**Small molecules in fasting blood plasma of healthy young women (negative-ion LC-MS)**

Blood plasma was collected after an overnight fast from healthy young women with normal body weight. For six days beforehand they had avoided foods rich in procyanidins, such as cranberries, apples, grapes, blueberries, chocolate and plums. The sample was analysed by reversed-phase liquid chromatography with negative electrospray, which favours acids, sulfates and other anions.

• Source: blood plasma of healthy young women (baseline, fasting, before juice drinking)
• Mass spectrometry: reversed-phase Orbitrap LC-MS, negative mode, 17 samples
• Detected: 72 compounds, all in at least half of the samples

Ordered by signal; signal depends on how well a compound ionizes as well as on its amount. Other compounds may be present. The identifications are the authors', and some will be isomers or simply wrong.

1. p-Cresol sulfate
2. Uric acid
3. Hexose
4. Glutamine
5. Pyroglutamic acid
6. Tryptophan
7. Catechol sulfate
8. Gluconic acid or Gulonolactone
9. Uridine
10. Allantoin
11. Maleic acid
12. N-Formylglycine
13. Hypoxanthine
14. Pentose
15. Citramalic acid
16. Docosahexaenoic acid
17. Linoleic acid
18. Cysteinesulfinic acid
19. Histidine
20. Caffeic acid
21. Phenylalanine
22. Arachidonic acid
23. Aspartic acid
24. Tyrosine
25. Benzoic acid
26. Threonine or Homoserine
27. Xanthine
28. N-Acetylalanine
29. Carnitine
30. Creatine
31. 3-(2-Hydroxyphenyl)propanoic acid
32. Valine
33. N-Acetylglycine
34. Citrulline
35. Taurine
36. Glyceric acid
37. Malic acid
38. Glutamic acid
39. Malonic acid
40. Sulfoacetaldehyde
41. N-Acetylserine
42. Leucine
43. S-Carboxymethylcysteine
44. N-Acetylmannosamine
45. 4-Hydroxybenzaldehyde
46. LPE 18:1
47. 2-Hydroxyphenylacetic acid
48. Asparagine
49. 2-Hydroxyhippuric acid
50. 4-Methyl-2-oxopentanoic acid
51. S-Sulfocysteine
52. Isoleucine
53. Methylmalonic acid
54. Glutaric acid
55. Serine
56. Ethylmalonic acid
57. N-Acetylaspartic acid
58. 4-Pyridoxic acid
59. Urocanic acid
60. Isocitric acid
61. Indole-3-acetic acid
62. 3,4-Dihydroxyphenylacetic acid
63. Guanine
64. N-Acetylleucine
65. 3-Ureidopropionic acid
66. Glycocholic acid
67. N-Methylglutamic acid
68. Mevalonolactone
69. Vanilloylglycine
70. Ferulic acid sulfate
71. Pimelic acid
72. Vanilloloside

p-Cresol sulfate, a product of gut bacteria acting on tyrosine, and uric acid lead the list, ahead of hexose sugar, glutamine and pyroglutamic acid. Peak areas depend on how well each compound ionizes, so ranks across different compounds are only a rough guide to their concentrations.